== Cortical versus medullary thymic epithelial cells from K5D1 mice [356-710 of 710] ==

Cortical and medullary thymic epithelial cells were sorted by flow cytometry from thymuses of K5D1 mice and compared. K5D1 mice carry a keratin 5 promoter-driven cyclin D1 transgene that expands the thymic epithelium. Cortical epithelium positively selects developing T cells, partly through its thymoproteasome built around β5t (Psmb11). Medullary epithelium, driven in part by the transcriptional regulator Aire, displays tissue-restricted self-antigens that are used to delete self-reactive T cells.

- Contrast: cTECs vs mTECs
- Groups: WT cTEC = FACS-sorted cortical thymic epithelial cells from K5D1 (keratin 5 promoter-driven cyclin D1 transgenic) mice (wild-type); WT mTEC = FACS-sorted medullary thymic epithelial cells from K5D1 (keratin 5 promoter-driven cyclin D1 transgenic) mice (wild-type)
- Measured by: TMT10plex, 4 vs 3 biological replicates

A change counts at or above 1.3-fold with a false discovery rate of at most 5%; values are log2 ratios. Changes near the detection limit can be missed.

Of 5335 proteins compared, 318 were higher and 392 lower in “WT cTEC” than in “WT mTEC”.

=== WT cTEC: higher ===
- Pitpnb – Phosphatidylinositol transfer protein beta isoform [+0.5]
- Chd1 – Chromodomain-helicase-DNA-binding protein 1 [+0.5]
- Glrx3 – Glutaredoxin-3 [+0.5]
- Aldh7a1 – Alpha-aminoadipic semialdehyde dehydrogenase [+0.5]
- Prkar1a – cAMP-dependent protein kinase type I-alpha regulatory subunit [+0.5]
- Snx2 – Sorting nexin-2 [+0.5]
- Ppa1 – Inorganic pyrophosphatase [+0.5]
- Sar1a – Small COPII coat GTPase SAR1A [+0.5]
- Dpysl2 – Dihydropyrimidinase-related protein 2 [+0.5]
- Acad11 – Acyl-CoA dehydrogenase family member 11 [+0.5]
- Rac1 – Ras-related C3 botulinum toxin substrate 1 [+0.5]
- Psma7 – Proteasome subunit alpha type-7 [+0.5]
- Sntb2 – Beta-2-syntrophin [+0.5]
- Pepd – Xaa-Pro dipeptidase [+0.5]
- Psma3 – Proteasome subunit alpha type-3 [+0.5]
- Grip1 – Glutamate receptor-interacting protein 1 [+0.5]
- Rufy2 – RUN and FYVE domain-containing protein 2 [+0.5]
- Ezr – Ezrin [+0.5]
- Spock2 – Testican-2 [+0.5]
- Tulp3 – Tubby-related protein 3 [+0.5]
- Ctnna1 – Catenin alpha-1 [+0.5]
- Scarf2 – Scavenger receptor class F member 2 [+0.5]
- Rexo2 – Oligoribonuclease, mitochondrial [+0.5]
- Ecpas – Proteasome adapter and scaffold protein ECM29 [+0.5]
- Sec23a – Protein transport protein Sec23A [+0.5]
- Palld – Palladin [+0.5]
- Bltp3b – Bridge-like lipid transfer protein family member 3B [+0.5]
- Ptprc – Receptor-type tyrosine-protein phosphatase C [+0.5]
- Lypla1 – Acyl-protein thioesterase 1 [+0.5]
- Dtnb – Dystrobrevin beta [+0.5]
- Tax1bp1 – Tax1-binding protein 1 homolog [+0.5]
- Fbxo22 – F-box only protein 22 [+0.5]
- Tf – Serotransferrin [+0.5]
- Snx6 – Sorting nexin-6 [+0.5]
- Hint3 – Adenosine 5'-monophosphoramidase HINT3 [+0.5]
- Csrp2 – Cysteine and glycine-rich protein 2 [+0.5]
- Stam – Signal transducing adapter molecule 1 [+0.5]
- Prkacb – cAMP-dependent protein kinase catalytic subunit beta [+0.5]
- Psmb2 – Proteasome subunit beta type-2 [+0.5]
- Nmnat3 – Nicotinamide/nicotinic acid mononucleotide adenylyltransferase 3 [+0.5]
- Mreg – Melanoregulin [+0.5]
- Vps35 – Vacuolar protein sorting-associated protein 35 [+0.5]
- Rab11fip5 – Rab11 family-interacting protein 5 [+0.5]
- Arhgef10l – Rho guanine nucleotide exchange factor 10-like protein [+0.5]
- Lta4h – Leukotriene A-4 hydrolase [+0.5]
- Bag5 – BAG family molecular chaperone regulator 5 [+0.5]
- Actg1 – Actin, cytoplasmic 2 [+0.5]
- Arhgef16 – Rho guanine nucleotide exchange factor 16 [+0.5]
- Pir – Pirin [+0.4]
- Lamtor1 – Ragulator complex protein LAMTOR1 [+0.4]
- Tbc1d2b – TBC1 domain family member 2B [+0.4]
- Hsdl2 – Hydroxysteroid dehydrogenase-like protein 2 [+0.4]
- Kifbp – KIF-binding protein [+0.4]
- Carhsp1 – Calcium-regulated heat stable protein 1 [+0.4]
- Ilk – Scaffold protein ILK [+0.4]
- Plekha7 – Pleckstrin homology domain-containing family A member 7 [+0.4]
- Ralbp1 – RalA-binding protein 1 [+0.4]
- Gna13 – Guanine nucleotide-binding protein subunit alpha-13 [+0.4]
- Rps6ka3 – Ribosomal protein S6 kinase alpha-3 [+0.4]
- Gsr – Glutathione reductase, mitochondrial [+0.4]
- Cdk4 – Cyclin-dependent kinase 4 [+0.4]
- Amacr – Alpha-methylacyl-CoA racemase [+0.4]
- Tmem131l – Transmembrane protein 131-like [+0.4]
- Dipk1a – Divergent protein kinase domain 1A [+0.4]
- Coasy – Bifunctional coenzyme A synthase [+0.4]
- Ccdc8 – Coiled-coil domain-containing protein 8 homolog [+0.4]
- Gnas – Guanine nucleotide-binding protein G(s) subunit alpha isoforms short [+0.4]
- Tecpr1 – Tectonin beta-propeller repeat-containing protein 1 [+0.4]
- Hadh – Hydroxyacyl-coenzyme A dehydrogenase, mitochondrial [+0.4]
- Rheb – GTP-binding protein Rheb [+0.4]
- Alad – Delta-aminolevulinic acid dehydratase [+0.4]
- Ccdc90b – Coiled-coil domain-containing protein 90B, mitochondrial [+0.4]
- Nek1 – Serine/threonine-protein kinase Nek1 [+0.4]
- Plxna1 – Plexin-A1 [+0.4]
- Eefsec – Selenocysteine-specific elongation factor [+0.4]
- Mbnl3 – Muscleblind-like protein 3 [+0.4]
- Fermt2 – Fermitin family homolog 2 [+0.4]
- Gpd1l – Glycerol-3-phosphate dehydrogenase 1-like protein [+0.4]
- Rraga – Ras-related GTP-binding protein A [+0.4]
- Reps1 – RalBP1-associated Eps domain-containing protein 1 [+0.4]
- Fgfr2 – Fibroblast growth factor receptor 2 [+0.4]
- Cand1 – Cullin-associated NEDD8-dissociated protein 1 [+0.4]
- Cast – Calpastatin [+0.4]
- Ppfia2 – Liprin-alpha-2 [+0.4]
- Psmd2 – 26S proteasome non-ATPase regulatory subunit 2 [+0.4]
- Slc25a42 – Mitochondrial coenzyme A transporter SLC25A42 [+0.4]
- Osbpl8 – Oxysterol-binding protein-related protein 8 [+0.4]
- Psmb4 – Proteasome subunit beta type-4 [+0.4]
- Slmap – Sarcolemmal membrane-associated protein [+0.4]
- Gyg1 – Glycogenin-1 [+0.4]
- Rsu1 – Ras suppressor protein 1 [+0.4]
- Psmb10 – Proteasome subunit beta type-10 [+0.4]
- Hs1bp3 – HCLS1-binding protein 3 [+0.4]
- Rai14 – Ankycorbin [+0.4]
- Pip4k2a – Phosphatidylinositol 5-phosphate 4-kinase type-2 alpha [+0.4]
- Acaa1a – 3-ketoacyl-CoA thiolase A, peroxisomal [+0.4]
- Psmd13 – 26S proteasome non-ATPase regulatory subunit 13 [+0.4]
- Pla2g6 – 85/88 kDa calcium-independent phospholipase A2 [+0.4]
- Enoph1 – Enolase-phosphatase E1 [+0.4]
- Cnn3 – Calponin-3 [+0.4]
- Tom1 – Target of Myb1 membrane trafficking protein [+0.4]
- Gpd2 – Glycerol-3-phosphate dehydrogenase, mitochondrial [+0.4]
- Sms – Spermine synthase [+0.4]
- Lims1 – LIM and senescent cell antigen-like-containing domain protein 1 [+0.4]
- Farp1 – FERM, ARHGEF and pleckstrin domain-containing protein 1 [+0.4]
- Pls1 – Plastin-1 [+0.4]
- Fkbp5 – Peptidyl-prolyl cis-trans isomerase FKBP5 [+0.4]
- Psmd1 – 26S proteasome non-ATPase regulatory subunit 1 [+0.4]
- Aldh1a1 – Aldehyde dehydrogenase 1A1 [+0.4]
- Ctnnb1 – Catenin beta-1 [+0.4]
- Ugdh – UDP-glucose 6-dehydrogenase [+0.4]
- Washc3 – WASH complex subunit 3 [+0.4]
- Prkag1 – 5'-AMP-activated protein kinase subunit gamma-1 [+0.4]
- Abhd12 – Lysophosphatidylserine lipase ABHD12 [+0.4]
- Tmem115 – Transmembrane protein 115 [+0.4]
- Abhd14b – Putative protein-lysine deacylase ABHD14B [+0.4]
- Ppp1r12a – Protein phosphatase 1 regulatory subunit 12A [+0.4]
- Rnf13 – E3 ubiquitin-protein ligase RNF13 [+0.4]
- Fn3krp – Ketosamine-3-kinase [+0.4]
- Slc25a4 – ADP/ATP translocase 1 [+0.4]
- Psma5 – Proteasome subunit alpha type-5 [+0.4]
- Pgm1 – Phosphoglucomutase-1 [+0.4]
- Ubl7 – Ubiquitin-like protein 7 [+0.4]
- Stat1 – Signal transducer and activator of transcription 1 [+0.4]
- Slk – STE20-like serine/threonine-protein kinase [+0.4]
- Txnl1 – Thioredoxin-like protein 1 [+0.4]
- Snta1 – Alpha-1-syntrophin [+0.4]
- Inpp1 – Inositol polyphosphate 1-phosphatase [+0.4]
- Acat1 – Acetyl-CoA acetyltransferase, mitochondrial [+0.4]
- Rcbtb2 – RCC1 and BTB domain-containing protein 2 [+0.4]
- Atp2c1 – Calcium-transporting ATPase type 2C member 1 [+0.4]
- Ankrd44 – Serine/threonine-protein phosphatase 6 regulatory ankyrin repeat subunit B [+0.4]
- Wwp2 – NEDD4-like E3 ubiquitin-protein ligase WWP2 [+0.4]
- Adh5 – Alcohol dehydrogenase class-3 [+0.4]
- Atp6v1h – V-type proton ATPase subunit H [+0.4]
- Dtd2 – D-aminoacyl-tRNA deacylase 2 [+0.4]
- Pkp1 – Plakophilin-1 [+0.4]
- Flot1 – Flotillin-1 [+0.4]
- Mapk9 – Mitogen-activated protein kinase 9 [+0.4]
- Dhx29 – ATP-dependent RNA helicase DHX29 [+0.4]
- Rap1b – Ras-related protein Rap-1b [+0.4]

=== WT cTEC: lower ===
- Hk1 – Hexokinase-1 [-0.7]
- Bpgm – Bisphosphoglycerate mutase [-0.7]
- Lpgat1 – Acyl-CoA:lysophosphatidylglycerol acyltransferase 1 [-0.7]
- Pde1c – Dual specificity calcium/calmodulin-dependent 3',5'-cyclic nucleotide phosphodiesterase 1C [-0.7]
- Lgals3bp – Galectin-3-binding protein [-0.7]
- Swap70 – Switch-associated protein 70 [-0.7]
- Abcc1 – Multidrug resistance-associated protein 1 [-0.7]
- Igf2r – Cation-independent mannose-6-phosphate receptor [-0.7]
- Anxa1 – Annexin A1 [-0.7]
- Thbs4 – Thrombospondin-4 [-0.7]
- Arl15 – ADP-ribosylation factor-like protein 15 [-0.7]
- Aldh1b1 – Aldehyde dehydrogenase X, mitochondrial [-0.7]
- Ift25 – Intraflagellar transport protein 25 homolog [-0.7]
- Slc25a10 – Mitochondrial dicarboxylate carrier [-0.7]
- Sdf2 – Stromal cell-derived factor 2 [-0.7]
- Acox3 – Peroxisomal acyl-coenzyme A oxidase 3 [-0.7]
- Cd1d1 – Antigen-presenting glycoprotein CD1d1 [-0.6]
- Tlr3 – Toll-like receptor 3 [-0.6]
- Sorcs2 – VPS10 domain-containing receptor SorCS2 [-0.6]
- Ass1 – Argininosuccinate synthase [-0.6]
- Vav1 – Proto-oncogene vav [-0.6]
- Dnajb11 – DnaJ homolog subfamily B member 11 [-0.6]
- Banp – Protein BANP [-0.6]
- C2cd2l – Phospholipid transfer protein C2CD2L [-0.6]
- Gsta3 – Glutathione S-transferase A3 [-0.6]
- Myo5b – Unconventional myosin-Vb [-0.6]
- Wfikkn2 – WAP, Kazal, immunoglobulin, Kunitz and NTR domain-containing protein 2 [-0.6]
- Hal – Histidine ammonia-lyase [-0.6]
- Ap1g2 – AP-1 complex subunit gamma-like 2 [-0.6]
- Cpne2 – Copine-2 [-0.6]
- Tagln – Transgelin [-0.6]
- Ethe1 – Persulfide dioxygenase ETHE1, mitochondrial [-0.6]
- Cnp – 2',3'-cyclic-nucleotide 3'-phosphodiesterase [-0.6]
- Ptpn1 – Tyrosine-protein phosphatase non-receptor type 1 [-0.6]
- Tppp3 – Tubulin polymerization-promoting protein family member 3 [-0.6]
- Ces1 – Liver carboxylesterase 1 [-0.6]
- Sdf2l1 – Stromal cell-derived factor 2-like protein 1 [-0.6]
- Cln5 – Bis(monoacylglycero)phosphate synthase CLN5 [-0.6]
- App – Amyloid-beta precursor protein [-0.6]
- Tfrc – Transferrin receptor protein 1 [-0.6]
- Ptgr1 – Prostaglandin reductase 1 [-0.6]
- Mydgf – Myeloid-derived growth factor [-0.6]
- Hyou1 – Hypoxia up-regulated protein 1 [-0.6]
- Micall2 – MICAL-like protein 2 [-0.6]
- Lsp1 – Lymphocyte-specific protein 1 [-0.6]
- Sephs2 – Selenide, water dikinase 2 [-0.6]
- Relb – Transcription factor RelB [-0.6]
- Mylk2 – Myosin light chain kinase 2, skeletal/cardiac muscle [-0.6]
- F11r – Junctional adhesion molecule A [-0.6]
- H2-Q9 – H-2 class I histocompatibility antigen, Q9 alpha chain [-0.6]
- Aldh2 – Aldehyde dehydrogenase, mitochondrial [-0.6]
- Samhd1 – Deoxynucleoside triphosphate triphosphohydrolase SAMHD1 [-0.6]
- Steap4 – Metalloreductase STEAP4 [-0.6]
- Mgst1 – Microsomal glutathione S-transferase 1 [-0.6]
- Agap1 – Arf-GAP with GTPase, ANK repeat and PH domain-containing protein 1 [-0.6]
- Nup210 – Nuclear pore membrane glycoprotein 210 [-0.6]
- Prxl2a – Peroxiredoxin-like 2A [-0.6]
- Slc12a9 – Solute carrier family 12 member 9 [-0.6]
- Scamp2 – Secretory carrier-associated membrane protein 2 [-0.6]
- Arrb2 – Beta-arrestin-2 [-0.6]
- Cpne6 – Copine-6 [-0.6]
- Pdhb – Pyruvate dehydrogenase E1 component subunit beta, mitochondrial [-0.6]
- Galt – Galactose-1-phosphate uridylyltransferase [-0.6]
- Glipr2 – Golgi-associated plant pathogenesis-related protein 1 [-0.6]
- Calr – Calreticulin [-0.6]
- Comp – Cartilage oligomeric matrix protein [-0.6]
- Pdia6 – Protein disulfide-isomerase A6 [-0.6]
- Cryzl2 – Quinone oxidoreductase-like protein 2 [-0.6]
- Trim65 – E3 ubiquitin-protein ligase TRIM65 [-0.6]
- Them4 – Acyl-coenzyme A thioesterase THEM4 [-0.6]
- Env – MLV-related proviral Env polyprotein [-0.6]
- Man1a2 – Mannosyl-oligosaccharide 1,2-alpha-mannosidase IB [-0.6]
- Rrp1b – Ribosomal RNA processing protein 1 homolog B [-0.6]
- Rap2a – Ras-related protein Rap-2a [-0.6]
- Gclc – Glutamate--cysteine ligase catalytic subunit [-0.6]
- Susd2 – Sushi domain-containing protein 2 [-0.6]
- Marcksl1 – MARCKS-related protein [-0.6]
- Cmas – N-acylneuraminate cytidylyltransferase [-0.6]
- B4galnt1 – Beta-1,4 N-acetylgalactosaminyltransferase 1 [-0.6]
- Tmem33 – Transmembrane protein 33 [-0.5]
- Znf48 – Zinc finger protein 48 [-0.5]
- Rab25 – Ras-related protein Rab-25 [-0.5]
- Parm1 – Prostate androgen-regulated mucin-like protein 1 homolog [-0.5]
- Aldh18a1 – Delta-1-pyrroline-5-carboxylate synthase [-0.5]
- Galnt4 – Polypeptide N-acetylgalactosaminyltransferase 4 [-0.5]
- Cmpk1 – UMP-CMP kinase [-0.5]
- Oas1a – 2'-5'-oligoadenylate synthase 1A [-0.5]
- Mndal – Myeloid cell nuclear differentiation antigen-like protein [-0.5]
- Pml – Protein PML [-0.5]
- Snx33 – Sorting nexin-33 [-0.5]
- Otulin – Ubiquitin thioesterase otulin [-0.5]
- Uap1 – UDP-N-acetylhexosamine pyrophosphorylase [-0.5]
- Psmb8 – Proteasome subunit beta type-8 [-0.5]
- Pdlim3 – PDZ and LIM domain protein 3 [-0.5]
- Ecsit – Evolutionarily conserved signaling intermediate in Toll pathway, mitochondrial [-0.5]
- Lgals4 – Galectin-4 [-0.5]
- Slc4a7 – Sodium bicarbonate cotransporter 3 [-0.5]
- Pdha1 – Pyruvate dehydrogenase E1 component subunit alpha, somatic form, mitochondrial [-0.5]
- Poglut2 – Protein O-glucosyltransferase 2 [-0.5]
- Ifitm2 – Interferon-induced transmembrane protein 2 [-0.5]
- Aldoc – Fructose-bisphosphate aldolase C [-0.5]
- Mospd1 – Motile sperm domain-containing protein 1 [-0.5]
- Lrba – Lipopolysaccharide-responsive and beige-like anchor protein [-0.5]
- Bdh1 – D-beta-hydroxybutyrate dehydrogenase, mitochondrial [-0.5]
- Ccser2 – Serine-rich coiled-coil domain-containing protein 2 [-0.5]
- Sgpp1 – Sphingosine-1-phosphate phosphatase 1 [-0.5]
- Septin6 – Septin-6 [-0.5]
- Nmes1 – Normal mucosa of esophagus-specific gene 1 protein [-0.5]
- Cox6b1 – Cytochrome c oxidase subunit 6B1 [-0.5]
- Sirt1 – NAD-dependent protein deacetylase sirtuin-1 [-0.5]
- Ppl – Periplakin [-0.5]
- Erp29 – Endoplasmic reticulum resident protein 29 [-0.5]
- H2az1 – Histone H2A.Z [-0.5]
- Fkbp10 – Peptidyl-prolyl cis-trans isomerase FKBP10 [-0.5]
- Acads – Short-chain specific acyl-CoA dehydrogenase, mitochondrial [-0.5]
- Misp – Mitotic interactor and substrate of PLK1 [-0.5]
- Etv6 – Transcription factor ETV6 [-0.5]
- Cryzl1 – Quinone oxidoreductase-like protein 1 [-0.5]
- Cdipt – CDP-diacylglycerol--inositol 3-phosphatidyltransferase [-0.5]
- Gramd1b – Protein Aster-B [-0.5]
- Magi1 – Membrane-associated guanylate kinase, WW and PDZ domain-containing protein 1 [-0.5]
- Spint2 – Kunitz-type protease inhibitor 2 [-0.5]
- Ppif – Peptidyl-prolyl cis-trans isomerase F, mitochondrial [-0.5]
- Sh3bgrl3 – SH3 domain-binding glutamic acid-rich-like protein 3 [-0.5]
- Prdx3 – Thioredoxin-dependent peroxide reductase, mitochondrial [-0.5]
- Vav2 – Guanine nucleotide exchange factor VAV2 [-0.5]
- Actn3 – Alpha-actinin-3 [-0.5]
- Engase – Cytosolic endo-beta-N-acetylglucosaminidase [-0.5]
- Abca3 – Phospholipid-transporting ATPase ABCA3 [-0.5]
- Clptm1 – Putative lipid scramblase CLPTM1 [-0.5]
- Anxa4 – Annexin A4 [-0.5]
- Zfp184 – Zinc finger protein 184 [-0.5]
- Rpia – Ribose-5-phosphate isomerase [-0.5]
- Nipsnap3b – Protein NipSnap homolog 3B [-0.5]
- Smpdl3b – Acid sphingomyelinase-like phosphodiesterase 3b [-0.5]
- Fbn1 – Fibrillin-1 [-0.5]
- Wdr41 – WD repeat-containing protein 41 [-0.5]
- Rrad – GTP-binding protein RAD [-0.5]
- Cd40 – Tumor necrosis factor receptor superfamily member 5 [-0.5]
- Galnt7 – N-acetylgalactosaminyltransferase 7 [-0.5]
- Ifi30 – Gamma-interferon-inducible lysosomal thiol reductase [-0.5]
- Mctp1 – Multiple C2 and transmembrane domain-containing protein 1 [-0.5]
- Ampd3 – AMP deaminase 3 [-0.5]
- Erlec1 – Endoplasmic reticulum lectin 1 [-0.5]
- Dnmt3a – DNA (cytosine-5)-methyltransferase 3A [-0.5]
- Ksr1 – Kinase suppressor of Ras 1 [-0.5]
- Myo1b – Unconventional myosin-Ib [-0.5]
- Rac2 – Ras-related C3 botulinum toxin substrate 2 [-0.5]
- Pck2 – Phosphoenolpyruvate carboxykinase [GTP], mitochondrial [-0.5]
- Txndc12 – Thioredoxin domain-containing protein 12 [-0.4]
- Pigk – GPI-anchor transamidase [-0.4]
- Acot7 – Cytosolic acyl coenzyme A thioester hydrolase [-0.4]
- Nt5c3a – Cytosolic 5'-nucleotidase 3A [-0.4]
- Gmppb – Mannose-1-phosphate guanylyltransferase catalytic subunit beta [-0.4]
- Agpat1 – 1-acyl-sn-glycerol-3-phosphate acyltransferase alpha [-0.4]
- Ifi204 – Interferon-activable protein 204 [-0.4]
- Letmd1 – LETM1 domain-containing protein 1 [-0.4]
- Pld1 – Phospholipase D1 [-0.4]
- Nfkb2 – Nuclear factor NF-kappa-B p100 subunit [-0.4]
- Znf385a – Zinc finger protein 385A [-0.4]
- Stat5b – Signal transducer and activator of transcription 5B [-0.4]
- Txndc5 – Thioredoxin domain-containing protein 5 [-0.4]
- Iqsec1 – IQ motif and SEC7 domain-containing protein 1 [-0.4]
- Gstm1 – Glutathione S-transferase Mu 1 [-0.4]
- Ccar2 – Cell cycle and apoptosis regulator protein 2 [-0.4]
- Acad9 – Complex I assembly factor ACAD9, mitochondrial [-0.4]
- Plek2 – Pleckstrin-2 [-0.4]
- Snupn – Snurportin-1 [-0.4]
- Galm – Galactose mutarotase [-0.4]
- Mpdu1 – Mannose-P-dolichol utilization defect 1 protein [-0.4]
- Pigu – GPI-anchor transamidase component PIGU [-0.4]
- Cbx6 – Chromobox protein homolog 6 [-0.4]
- Phip – PH-interacting protein [-0.4]
- Plod2 – Procollagen-lysine,2-oxoglutarate 5-dioxygenase 2 [-0.4]
- Mcat – Malonyl-CoA-acyl carrier protein transacylase, mitochondrial [-0.4]
- Slc25a11 – Mitochondrial 2-oxoglutarate/malate carrier protein [-0.4]
- Tmem109 – Voltage-gated monoatomic cation channel TMEM109 [-0.4]
- Apoa4 – Apolipoprotein A-IV [-0.4]
- Ano10 – Anoctamin-10 [-0.4]
- Oas3 – 2'-5'-oligoadenylate synthase 3 [-0.4]
- Asl – Argininosuccinate lyase [-0.4]
- Surf4 – Surfeit locus protein 4 [-0.4]
- Spast – Spastin [-0.4]
- Tes – Testin [-0.4]
- Gca – Grancalcin [-0.4]
- Canx – Calnexin [-0.4]
- Aldh5a1 – Succinate-semialdehyde dehydrogenase, mitochondrial [-0.4]
- Zdhhc6 – Palmitoyltransferase ZDHHC6 [-0.4]
- P4hb – Protein disulfide-isomerase [-0.4]
- Pak4 – Serine/threonine-protein kinase PAK 4 [-0.4]
- Jagn1 – Protein jagunal homolog 1 [-0.4]
- Srpra – Signal recognition particle receptor subunit alpha [-0.4]
- Rftn1 – Raftlin [-0.4]
- Pals2 – Protein PALS2 [-0.4]
- Arhgef2 – Rho guanine nucleotide exchange factor 2 [-0.4]
- Nln – Neurolysin, mitochondrial [-0.4]
- Srprb – Signal recognition particle receptor subunit beta [-0.4]
- Nceh1 – Neutral cholesterol ester hydrolase 1 [-0.4]
- Strbp – Spermatid perinuclear RNA-binding protein [-0.4]
- Psmb6 – Proteasome subunit beta type-6 [-0.4]
- Gbp5 – Guanylate-binding protein 5 [-0.4]
- Plscr1 – Phospholipid scramblase 1 [-0.4]
- Inppl1 – Phosphatidylinositol 3,4,5-trisphosphate 5-phosphatase 2 [-0.4]
- B4galt1 – Beta-1,4-galactosyltransferase 1 [-0.4]
- Arhgap1 – Rho GTPase-activating protein 1 [-0.4]
- Ganab – Neutral alpha-glucosidase AB [-0.4]
- Slc3a2 – Amino acid transporter heavy chain SLC3A2 [-0.4]
- Spcs1 – Signal peptidase complex subunit 1 [-0.4]
- Gmppa – Mannose-1-phosphate guanylyltransferase regulatory subunit alpha [-0.4]
- Dnajc10 – DnaJ homolog subfamily C member 10 [-0.4]
- Erbb2 – Receptor tyrosine-protein kinase erbB-2 [-0.4]
- Dnajb14 – DnaJ homolog subfamily B member 14 [-0.4]
- Dock9 – Dedicator of cytokinesis protein 9 [-0.4]
- Rbm15b – Putative RNA-binding protein 15B [-0.4]